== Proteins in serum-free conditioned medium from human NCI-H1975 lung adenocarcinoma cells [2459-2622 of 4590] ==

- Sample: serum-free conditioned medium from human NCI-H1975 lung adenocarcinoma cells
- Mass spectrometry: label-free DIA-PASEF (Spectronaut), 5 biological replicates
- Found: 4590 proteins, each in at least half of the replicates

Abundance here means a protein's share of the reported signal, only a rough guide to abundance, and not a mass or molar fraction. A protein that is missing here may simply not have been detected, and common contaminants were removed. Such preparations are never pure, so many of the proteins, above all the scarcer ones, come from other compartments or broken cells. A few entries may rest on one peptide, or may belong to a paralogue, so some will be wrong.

rank	gene	protein_name	amount (ppm)	seen_in
2459	SERPINB8	Serpin B8	34	5/5
2460	MAVS	Mitochondrial antiviral-signaling protein	34	5/5
2461	SEPTIN8	Septin-8	34	5/5
2462	ALDH18A1	Delta-1-pyrroline-5-carboxylate synthase	34	5/5
2463	KDM1A	Lysine-specific histone demethylase 1A	34	5/5
2464	SRSF6	Serine/arginine-rich splicing factor 6	34	5/5
2465	CRYZ	Quinone oxidoreductase	34	5/5
2466	NTMT1	N-terminal Xaa-Pro-Lys N-methyltransferase 1	34	5/5
2467	TIMM10	Mitochondrial import inner membrane translocase subunit Tim10	34	5/5
2468	SDF2L1	Stromal cell-derived factor 2-like protein 1	34	5/5
2469	CCNB1	G2/mitotic-specific cyclin-B1	34	5/5
2470	GGA1	ADP-ribosylation factor-binding protein GGA1	34	5/5
2471	GABARAP	Gamma-aminobutyric acid receptor-associated protein	34	5/5
2472	HSP90AA4P	Putative heat shock protein HSP 90-alpha A4	34	5/5
2473	FLRT2	Leucine-rich repeat transmembrane protein FLRT2	34	5/5
2474	PDHA1	Pyruvate dehydrogenase E1 component subunit alpha, somatic form, mitochondrial	34	5/5
2475	PTER	N-acetyltaurine hydrolase	34	5/5
2476	USP39	Ubiquitin carboxyl-terminal hydrolase 39	34	5/5
2477	FAHD1	Oxaloacetate tautomerase FAHD1, mitochondrial	34	5/5
2478	CHID1	Chitinase domain-containing protein 1	34	5/5
2479	CRELD2	Protein disulfide isomerase CRELD2	34	5/5
2480	OLFML3	Olfactomedin-like protein 3	33	5/5
2481	PRKCD	Protein kinase C delta type	33	5/5
2482	DDX27	Probable ATP-dependent RNA helicase DDX27	33	4/5
2483	MANEA	Glycoprotein endo-alpha-1,2-mannosidase	33	5/5
2484	BANF1	Barrier-to-autointegration factor	33	5/5
2485	TOMM22	Mitochondrial import receptor subunit TOM22 homolog	33	5/5
2486	CSNK2A1/CSNK2A3	Casein kinase II subunit alpha	33	5/5
2487	PITRM1	Presequence protease, mitochondrial	33	5/5
2488	FABP6	Gastrotropin	33	4/5
2489	IGF2BP2	Insulin-like growth factor 2 mRNA-binding protein 2	33	5/5
2490	POLD2	DNA polymerase delta subunit 2	33	5/5
2491	PQBP1	Polyglutamine-binding protein 1	33	5/5
2492	WDR33	pre-mRNA 3' end processing protein WDR33	33	5/5
2493	ELFN2	Protein phosphatase 1 regulatory subunit 29	33	5/5
2494	HDDC2	5'-deoxynucleotidase HDDC2	33	5/5
2495	EPS15	Epidermal growth factor receptor substrate 15	33	5/5
2496	COMMD6	COMM domain-containing protein 6	33	5/5
2497	COPS3	COP9 signalosome complex subunit 3	33	5/5
2498	NME7	Nucleoside diphosphate kinase homolog 7	33	5/5
2499	DCTN6	Dynactin subunit 6	33	5/5
2500	DERA	Deoxyribose-phosphate aldolase	33	4/5
2501	SRP54	Signal recognition particle subunit SRP54	33	5/5
2502	PMVK	Phosphomevalonate kinase	33	5/5
2503	PTRHD1	Putative peptidyl-tRNA hydrolase PTRHD1	33	5/5
2504	POLR1G	DNA-directed RNA polymerase I subunit RPA34	33	5/5
2505	NUP107	Nuclear pore complex protein Nup107	33	4/5
2506	NUDT16	U8 snoRNA-decapping enzyme	33	5/5
2507	COPS6	COP9 signalosome complex subunit 6	33	5/5
2508	HIP1	Huntingtin-interacting protein 1	33	5/5
2509	RBM25	RNA-binding protein 25	33	5/5
2510	CSNK2A2	Casein kinase II subunit alpha'	33	5/5
2511	MSH2	DNA mismatch repair protein Msh2	32	5/5
2512	COPS7B	COP9 signalosome complex subunit 7b	32	5/5
2513	P3H1	Prolyl 3-hydroxylase 1	32	5/5
2514	PPP4R3C	Protein PPP4R3C	32	3/5
2515	IARS2	Isoleucine--tRNA ligase, mitochondrial	32	5/5
2516	SPDL1	Protein Spindly	32	5/5
2517	GAPDHS	Glyceraldehyde-3-phosphate dehydrogenase, testis-specific	32	5/5
2518	SCARB2	Lysosome membrane protein 2	32	5/5
2519	NIPSNAP2	Protein NipSnap homolog 2	32	5/5
2520	GNPTG	N-acetylglucosamine-1-phosphotransferase subunit gamma	32	5/5
2521	SEC24A	Protein transport protein Sec24A	32	5/5
2522	IFT27	Intraflagellar transport protein 27 homolog	32	4/5
2523	ASF1A	Histone chaperone ASF1A	32	5/5
2524	DUSP23	Dual specificity protein phosphatase 23	32	5/5
2525	PELP1	Proline-, glutamic acid- and leucine-rich protein 1	32	5/5
2526	EPB41L1	Band 4.1-like protein 1	32	5/5
2527	ELP1	Elongator complex protein 1	32	5/5
2528	LAMTOR3	Ragulator complex protein LAMTOR3	32	3/5
2529	L3HYPDH	Trans-3-hydroxy-L-proline dehydratase	32	5/5
2530	PRPF31	U4/U6 small nuclear ribonucleoprotein Prp31	32	5/5
2531	DNAJC13	DnaJ homolog subfamily C member 13	32	5/5
2532	OSBPL8	Oxysterol-binding protein-related protein 8	32	5/5
2533	UBL4A	Ubiquitin-like protein 4A	32	5/5
2534	AP3B1	AP-3 complex subunit beta-1	32	5/5
2535	CGN	Cingulin	32	5/5
2536	NDST1	Bifunctional heparan sulfate N-deacetylase/N-sulfotransferase 1	32	5/5
2537	DPY30	Protein dpy-30 homolog	32	5/5
2538	FJX1	Four-jointed box protein 1	32	4/5
2539	GCA	Grancalcin	32	5/5
2540	CDC123	Translation initiation factor eIF2 assembly protein	32	4/5
2541	CDA	Cytidine deaminase	32	5/5
2542	TACC3	Transforming acidic coiled-coil-containing protein 3	32	5/5
2543	PDXDC1	Pyridoxal-dependent decarboxylase domain-containing protein 1	32	5/5
2544	PAK1IP1	p21-activated protein kinase-interacting protein 1	32	5/5
2545	UBE4B	Ubiquitin conjugation factor E4 B	32	5/5
2546	CTPS2	CTP synthase 2	32	5/5
2547	GOSR1	Golgi SNAP receptor complex member 1	32	5/5
2548	AAR2	Protein AAR2 homolog	32	5/5
2549	ABHD10	Palmitoyl-protein thioesterase ABHD10, mitochondrial	32	5/5
2550	EIF3M	Eukaryotic translation initiation factor 3 subunit M	32	5/5
2551	GPN1	GPN-loop GTPase 1	32	5/5
2552	TSC22D4	TSC22 domain family protein 4	32	5/5
2553	GAPVD1	GTPase-activating protein and VPS9 domain-containing protein 1	32	5/5
2554	LIF	Leukemia inhibitory factor	32	5/5
2555	THSD4	Thrombospondin type-1 domain-containing protein 4	32	5/5
2556	PKIB	cAMP-dependent protein kinase inhibitor beta	32	5/5
2557	P4HA1	Prolyl 4-hydroxylase subunit alpha-1	31	5/5
2558	RCOR1	REST corepressor 1	31	5/5
2559	FTO	Alpha-ketoglutarate-dependent dioxygenase FTO	31	5/5
2560	RPUSD2	Pseudouridylate synthase RPUSD2	31	5/5
2561	DCK	Deoxycytidine kinase	31	5/5
2562	FAF1	FAS-associated factor 1	31	5/5
2563	HIBCH	3-hydroxyisobutyryl-CoA hydrolase, mitochondrial	31	5/5
2564	NCR3LG1	Natural cytotoxicity triggering receptor 3 ligand 1	31	5/5
2565	ORC2	Origin recognition complex subunit 2	31	5/5
2566	HYI	Putative hydroxypyruvate isomerase	31	3/5
2567	DHCR7	7-dehydrocholesterol reductase	31	4/5
2568	BTF3L4	Transcription factor BTF3 homolog 4	31	5/5
2569	ARL2	ADP-ribosylation factor-like protein 2	31	5/5
2570	UBE2C	Ubiquitin-conjugating enzyme E2 C	31	5/5
2571	BCAS2	Pre-mRNA-splicing factor SPF27	31	5/5
2572	COL11A1	Collagen alpha-1(XI) chain	31	5/5
2573	OARD1	ADP-ribose glycohydrolase OARD1	31	5/5
2574	BABAM2	BRISC and BRCA1-A complex member 2	31	5/5
2575	ZPR1	Zinc finger protein ZPR1	31	5/5
2576	SEC16A	Protein transport protein Sec16A	31	5/5
2577	IFIT1	Antiviral innate immune response effector IFIT1	31	5/5
2578	CRYZL1	Quinone oxidoreductase-like protein 1	31	5/5
2579	RBM5	RNA-binding protein 5	31	4/5
2580	NELFE	Negative elongation factor E	31	5/5
2581	CD58	Lymphocyte function-associated antigen 3	31	5/5
2582	TSR1	Pre-rRNA-processing protein TSR1 homolog	31	4/5
2583	BCL7C	B-cell CLL/lymphoma 7 protein family member C	31	5/5
2584	CEP170B	Centrosomal protein of 170 kDa protein B	31	5/5
2585	LONP1	Lon protease homolog, mitochondrial	31	5/5
2586	PCDHGA12	Protocadherin gamma-A12	31	5/5
2587	GINS4	DNA replication complex GINS protein SLD5	31	5/5
2588	ROR1	Inactive tyrosine-protein kinase transmembrane receptor ROR1	31	5/5
2589	CRTAP	Cartilage-associated protein	31	5/5
2590	ZC3H14	Zinc finger CCCH domain-containing protein 14	31	5/5
2591	LNPK	Endoplasmic reticulum junction formation protein lunapark	31	4/5
2592	CHAC2	Glutathione-specific gamma-glutamylcyclotransferase 2	31	4/5
2593	PTK2	Focal adhesion kinase 1	31	5/5
2594	HSP90AB4P	Putative heat shock protein HSP 90-beta 4	31	3/5
2595	COA4	Cytochrome c oxidase assembly factor 4 homolog, mitochondrial	31	5/5
2596	NOL11	Nucleolar protein 11	31	5/5
2597	SULT2B1	Sulfotransferase 2B1	31	5/5
2598	MRPL50	Large ribosomal subunit protein mL50	31	5/5
2599	GLRX5	Glutaredoxin-related protein 5, mitochondrial	30	5/5
2600	ROCK2	Rho-associated protein kinase 2	30	5/5
2601	PPIL4	Peptidyl-prolyl cis-trans isomerase-like 4	30	5/5
2602	TP53BP1	TP53-binding protein 1	30	5/5
2603	HSP90AA5P	Putative heat shock protein HSP 90-alpha A5	30	3/5
2604	UCK2	Uridine-cytidine kinase 2	30	5/5
2605	ASH2L	Set1/Ash2 histone methyltransferase complex subunit ASH2	30	4/5
2606	CHST3	Carbohydrate sulfotransferase 3	30	5/5
2607	SAP30BP	SAP30-binding protein	30	5/5
2608	NT5C3A	Cytosolic 5'-nucleotidase 3A	30	5/5
2609	SNAPIN	SNARE-associated protein Snapin	30	5/5
2610	HTATIP2	Protein HTATIP2	30	5/5
2611	GNL1	Guanine nucleotide-binding protein-like 1	30	5/5
2612	RFC2	Replication factor C subunit 2	30	5/5
2613	GALNT18	Polypeptide N-acetylgalactosaminyltransferase 18	30	5/5
2614	NSF	Vesicle-fusing ATPase	30	5/5
2615	ZFAND1	AN1-type zinc finger protein 1	30	5/5
2616	C15orf40	UPF0235 protein C15orf40	30	5/5
2617	ATG4B	Cysteine protease ATG4B	30	5/5
2618	EXTL2	Exostosin-like 2	30	5/5
2619	PRPF4	U4/U6 small nuclear ribonucleoprotein Prp4	30	5/5
2620	ST8SIA4	CMP-N-acetylneuraminate-poly-alpha-2,8-sialyltransferase	30	3/5
2621	TRAFD1	TRAF-type zinc finger domain-containing protein 1	30	4/5
2622	TAPBP	Tapasin	30	5/5